Title: Homo sapiens NSMCE3 (Non-structural maintenance of chromosomes element 3 homolog) (entries 1 to 177 of 354)

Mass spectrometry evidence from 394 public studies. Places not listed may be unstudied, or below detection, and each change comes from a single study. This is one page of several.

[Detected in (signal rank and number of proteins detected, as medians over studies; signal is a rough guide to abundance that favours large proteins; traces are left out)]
- A375R cells	no. 430 of 5600 (1 study)
- colon cancer cells	no. 730 of 6100 (1 study)
- hESC-derived organoids	no. 1300 of 7200 (1 study)
- HEK293 Flp-In cells	no. 1500 of 8400 (1 study)
- K029A cells	no. 1400 of 6600 (1 study)
- LM2 cells	no. 1900 of 7400 (1 study)
- Flp-In T-REx 293 cells	no. 2100 of 8300 (1 study)
- PEO1 cells	no. 1800 of 6300 (1 study)
- pancreatic neuroendocrine neoplasm	no. 2100 of 7000 (1 study)
- T2 cells	no. 1700 of 4700 (1 study)
- MAST109 cells	no. 2400 of 8700 (1 study)
- A549-ACE2 cells	no. 2000 of 6300 (1 study)
- TEX cells	no. 2100 of 6800 (1 study)
- iPSC-derived neuronal cells	no. 2500 of 7600 (1 study)
- mammary xenograft tumor (Homo sapiens with Mus musculus)	no. 2500 of 8100 (1 study)
- OV81.2 cells	no. 2400 of 7200 (1 study)
- Mast97 cells	no. 2700 of 8700 (1 study)
- KCNR cells	no. 2700 of 8700 (1 study)
- A549-ACE2 cells (Homo sapiens with Severe acute respiratory syndrome coronavirus 2)	no. 2300 of 6300 (1 study)
- OV231 cells	no. 2400 of 7200 (1 study)
- OCI-Ly1 cells	no. 2600 of 7900 (1 study)
- MDA-MB-468 cells	no. 3000 of 11000 (1 study)
- MOLT-4 cells	no. 2200 of 5600 (2 studies, 1800 to 2500)
- AMO-1 cells	no. 2100 of 5300 (1 study)
- SNU-C5 cells (Homo sapiens with Escherichia coli)	no. 2800 of 9100 (1 study)
- testis	no. 2200 of 5700 (1 study)
- umbilical vein endothelial cells	no. 2300 of 6000 (2 studies, 130 to 4400)
- SNU-C5 cells	no. 2700 of 8000 (1 study)
- TIG-3 cells	no. 2500 of 6700 (1 study)
- cervical squamous cell carcinoma cells	no. 2400 of 6300 (1 study)
- mobilized peripheral blood CD34+ cells	no. 2800 of 8300 (1 study)
- T-ALL cells	no. 2700 of 7500 (1 study)
- Merkel cell carcinoma xenograft tumor (Homo sapiens with Mus musculus)	no. 3300 of 11000 (1 study)
- A549-hACE2 cells	no. 2600 of 6700 (1 study)
- RH36 cells	no. 2100 of 4300 (1 study)
- A549-hACE2 cells (Homo sapiens with Severe acute respiratory syndrome coronavirus 2)	no. 2600 of 6700 (1 study)
- 1BR3-hTERT cells	no. 2800 of 7400 (1 study)
- Hs 578T cells	no. 2400 of 5500 (1 study)
- OCI-AML3 cells	no. 2100 of 4300 (1 study)
- CD4+ T cells	no. 2900 of 7700 (2 studies, 2700 to 3100)
- BeWo b30 cells	no. 1900 of 3400 (1 study)
- KM12SM cells	no. 2700 of 6700 (1 study)
- HFFF-TERT fibroblasts (Homo sapiens with human cytomegalovirus)	no. 2800 of 7300 (1 study)
- T-REx-293 cells	no. 3200 of 8900 (1 study)
- LP-1 cells	no. 3000 of 8100 (1 study)
- U937 cells	no. 2700 of 6400 (3 studies, 2500 to 3800)
- RD cells	no. 3000 of 7700 (2 studies, 2500 to 3600)
- leukemic stem/progenitor cells	no. 3100 of 7800 (1 study)
- PSN1 cells	no. 3300 of 8900 (1 study)
- 451Lu cells	no. 2200 of 4000 (1 study)
- A549 cells (Homo sapiens with Simian adenovirus Y25 with Severe acute respiratory syndrome coronavirus 2)	no. 2800 of 6400 (1 study)
- CD4+ CAR-T cells	no. 2500 of 5100 (1 study)
- cancer cell lines	no. 2900 of 6900 (2 studies)
- N/TERT-1 keratinocytes	no. 2900 of 6900 (1 study)
- CD8+ CAR-T cells	no. 2800 of 6400 (1 study)
- cultured breast cell line	no. 2900 of 6900 (1 study)
- neutrophils	no. 1900 of 2900 (3 studies, 1700 to 3500)
- A549 cells (Homo sapiens with Influenza A virus)	no. 3000 of 7100 (4 studies, 2800 to 3500)
- HT-1080 cells	no. 3300 of 8500 (2 studies, 3100 to 3500)
- 293T cells (Homo sapiens with Severe acute respiratory syndrome coronavirus 2)	no. 3100 of 7600 (1 study)
- CHME3 cells	no. 2200 of 3800 (1 study)
- 293T cells	no. 3100 of 7600 (1 study)
- ABC-1 cells	no. 2100 of 3300 (1 study)
- KM12C cells	no. 3100 of 6800 (1 study)
- NCI-H1568 cells	no. 3100 of 7200 (1 study)
- H460 cells	no. 3000 of 6500 (1 study)
- Ramos cells	no. 2800 of 5500 (4 studies, 2400 to 3200)
- MM.1S cells	no. 3200 of 7000 (3 studies, 3000 to 4400)
- HSMM-C3 cells	no. 2400 of 4100 (1 study)
- lymphoma cell lines	no. 3600 of 9100 (1 study)
- SH-SY5Y cells	no. 3400 of 8000 (10 studies, middle half 3000 to 4100)
- neural stem cells	no. 3500 of 8400 (2 studies, 3000 to 4000)
- D283 Med cells	no. 3700 of 9600 (1 study)
- DAOY cells	no. 3200 of 7000 (1 study)
- fibroblasts (Homo sapiens with Human betaherpesvirus 5)	no. 3200 of 6900 (1 study)
- JeKo-1 cells	no. 2900 of 5500 (1 study)
- OPM-2 cells	no. 3500 of 8100 (1 study)
- SUM159PT cells	no. 3100 of 6400 (3 studies, 2900 to 3600)
- 1321N1 cells	no. 4000 of 11000 (1 study)
- SK-N-BE(2) cells	no. 3200 of 6800 (2 studies, 3100 to 3400)
- OVCAR-8 cells	no. 3000 of 6000 (1 study)
- A549 cells	no. 3300 of 7200 (19 studies, middle half 2900 to 3700)
- LPS141 cells	no. 3200 of 6600 (1 study)
- colorectal cancer organoids	no. 3100 of 6300 (2 studies, 2900 to 3400)
- SK-MEL-147 cells	no. 3500 of 8000 (1 study)
- NALM-6 cells	no. 3600 of 8100 (1 study)
- OCI-AML2 cells	no. 2600 of 4400 (1 study)
- GSC456 glioblastoma stem cells	no. 3300 of 7000 (1 study)
- HFFF-TERT fibroblasts (Homo sapiens with Human betaherpesvirus 5)	no. 3300 of 7000 (2 studies, 2600 to 4000)
- 22Rv1 cells	no. 3200 of 6300 (4 studies, 1700 to 4600)
- skin tumor	no. 3200 of 6500 (1 study)
- ChiPS4 cells	no. 2500 of 3900 (1 study)
- HCT-15 cells	no. 3100 of 5900 (2 studies, 2600 to 3600)
- pericytes (Homo sapiens with Human immunodeficiency virus 1 with Severe acute respiratory syndrome coronavirus 2)	no. 3300 of 6500 (1 study)
- double-positive cells	no. 3100 of 5800 (1 study)
- HEK293T cells	no. 3300 of 6700 (22 studies, middle half 2600 to 3800)
- EA.hy926 cells	no. 3600 of 7900 (2 studies, 2600 to 4600)
- osteosarcoma cells	no. 3400 of 7100 (1 study)
- A375 cells	no. 3300 of 6500 (8 studies, middle half 2600 to 3700)
- OVCAR-3 cells	no. 3800 of 8700 (2 studies, 3100 to 4600)
- pericytes (Homo sapiens with Severe acute respiratory syndrome coronavirus 2)	no. 3300 of 6500 (1 study)
- SW480 cells	no. 3500 of 7400 (6 studies, 2500 to 4500)
- SNU-423 cells	no. 3300 of 6600 (1 study)
- HaCaT cells	no. 3800 of 8400 (3 studies, 3400 to 3800)
- HFFF2 cells (Homo sapiens with Human betaherpesvirus 5)	no. 3400 of 6800 (1 study)
- A549 cells (Homo sapiens with Influenza B virus)	no. 3000 of 5300 (1 study)
- medulloblastoma	no. 3800 of 8200 (1 study)
- BE(2)-C cells	no. 3100 of 5400 (2 studies, 1800 to 4300)
- Jurkat cells	no. 3500 of 7100 (10 studies, middle half 3200 to 3700)
- EBC-1 cells	no. 3500 of 7100 (1 study)
- RS4;11 cells	no. 3200 of 5800 (1 study)
- medulloblastoma tumor	no. 3800 of 8300 (1 study)
- U2OS cells	no. 3500 of 7000 (10 studies, middle half 3000 to 4200)
- urothelial cells (Homo sapiens with BK polyomavirus)	no. 3700 of 7500 (1 study)
- MV4-11 cells	no. 3500 of 7000 (4 studies, 1400 to 4200)
- giant cell tumor of bone cells	no. 3500 of 7000 (1 study)
- proximal tubular epithelial cells	no. 3400 of 6400 (1 study)
- cardiac organoids	no. 3400 of 6600 (1 study)
- Huh7 cells (Homo sapiens with Severe acute respiratory syndrome coronavirus 2)	no. 3700 of 7600 (1 study)
- urothelial cells	no. 3700 of 7500 (1 study)
- A549 cells (Homo sapiens with Human adenovirus C serotype 5)	no. 3200 of 5600 (1 study)
- HFFF-TERT fibroblasts (Homo sapiens with Vaccinia virus)	no. 3600 of 6900 (2 studies, 3000 to 4100)
- embryoid bodies	no. 3600 of 7200 (1 study)
- neurons	no. 3300 of 5800 (1 study)
- HFFF2 cells	no. 3500 of 6700 (1 study)
- iPSC-derived cardiomyocytes	no. 4000 of 8600 (2 studies, 3700 to 4300)
- OKF6/TERT1 cells	no. 2800 of 4100 (1 study)
- HFFF-TERT fibroblasts	no. 3600 of 6900 (2 studies, 3000 to 4200)
- SEM cells	no. 3900 of 8100 (1 study)
- MD55A3 cells	no. 3800 of 7700 (1 study)
- KBM-7 cells	no. 3800 of 7500 (1 study)
- DLD-1 cells	no. 3800 of 7800 (4 studies, 1700 to 4200)
- hepatocytes	no. 3200 of 5200 (1 study)
- HMy2.C1R cells	no. 3800 of 7700 (1 study)
- induced pluripotent stem cells	no. 3900 of 7800 (10 studies, middle half 3800 to 4200)
- RKO cells	no. 3700 of 7100 (4 studies, 2800 to 4200)
- SD-1 cells	no. 3300 of 5700 (1 study)
- K562 cells	no. 3700 of 7000 (14 studies, middle half 3000 to 4400)
- tumor pericytes	no. 3300 of 5600 (1 study)
- HEK293 cells	no. 3700 of 7200 (23 studies, middle half 3200 to 4000)
- fibroblasts	no. 3800 of 7300 (3 studies, 2900 to 4800)
- trophectoderm-like cells	no. 4100 of 8600 (1 study)
- LNCaP AI cells	no. 3700 of 6700 (1 study)
- RCC4 cells	no. 3600 of 6300 (1 study)
- A673 cells	no. 3500 of 5900 (2 studies, 2900 to 4100)
- PC-3 cells	no. 3900 of 7600 (3 studies, 2700 to 6000)
- HMC3 cells	no. 4100 of 8100 (2 studies, 3300 to 4800)
- renal proximal tubular epithelial cells (Homo sapiens with BK polyomavirus)	no. 3900 of 7500 (1 study)
- CD34+ hematopoietic stem/progenitor cells	no. 3800 of 7000 (1 study)
- A2780 cells	no. 3900 of 7600 (2 studies, 3900 to 4000)
- renal proximal tubular epithelial cells	no. 3900 of 7500 (1 study)
- MEL202 R625G-DEG cells	no. 4000 of 7900 (1 study)
- Kasumi-1 cells	no. 3300 of 5200 (2 studies, 2500 to 4100)
- HepG2 cells	no. 4000 of 7800 (12 studies, middle half 3600 to 4500)
- HCT116 cells	no. 3700 of 6700 (16 studies, middle half 2800 to 4100)
- HT-29 cells	no. 4200 of 8300 (4 studies, 2500 to 4700)
- pericytes	no. 3700 of 6500 (1 study)
- SW620 cells	no. 3800 of 6800 (3 studies, 3100 to 3900)
- MDA-MB-231 cells	no. 3900 of 7300 (8 studies, middle half 3300 to 4700)
- T cells	no. 3200 of 4800 (2 studies, 2900 to 3500)
- AML cells	no. 3600 of 6200 (2 studies, 3500 to 3700)
- Flp-In 293 cells	no. 4000 of 7700 (1 study)
- ARPE-19 cells	no. 4200 of 8300 (1 study)
- bone marrow mesenchymal stem cells	no. 3900 of 7100 (1 study)
- SK-MEL-28 cells	no. 4800 of 11000 (1 study)
- telencephalic organoids	no. 3500 of 5900 (1 study)
- OE33 cells	no. 3400 of 5500 (1 study)
- pluripotent stem cells	no. 3500 of 5600 (1 study)
- pancreatic cancer cells	no. 3600 of 5900 (2 studies, 2100 to 5000)
- iPSC-derived neural cells	no. 4300 of 8300 (1 study)
- T24 cells	no. 4100 of 7700 (2 studies, 4000 to 4300)
- A431 cells	no. 4200 of 8000 (2 studies, 4000 to 4400)
- MCF-7 cells	no. 4100 of 7400 (11 studies, middle half 3700 to 4700)
- neural progenitor cells	no. 4000 of 7300 (3 studies, 2400 to 4500)
- MIA PaCa-2 cells	no. 3900 of 6800 (5 studies, 3000 to 4000)
- HAP1 cells	no. 4000 of 7100 (9 studies, middle half 3300 to 4200)
- peripheral blood mononuclear cells	no. 3700 of 6100 (4 studies, 3200 to 3900)